# Staphylococcus aureus tarJ' (Ribulose-5-phosphate reductase 2) [Q2G1C4]

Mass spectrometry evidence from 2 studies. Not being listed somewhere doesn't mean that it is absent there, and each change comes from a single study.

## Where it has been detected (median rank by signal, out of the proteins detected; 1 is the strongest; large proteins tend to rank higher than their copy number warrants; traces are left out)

• cultured cells	#970 of 1500 (1 study)

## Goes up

• A549 cell infection environment vs TSB medium [ciprofloxacin-resistant Staphylococcus aureus (strain NCTC 8325 background)]: 2.6x (n=3)
• A549 cell infection environment vs TSB medium [ciprofloxacin-sensitive Staphylococcus aureus (strain NCTC 8325 background)]: 3.1x (n=3)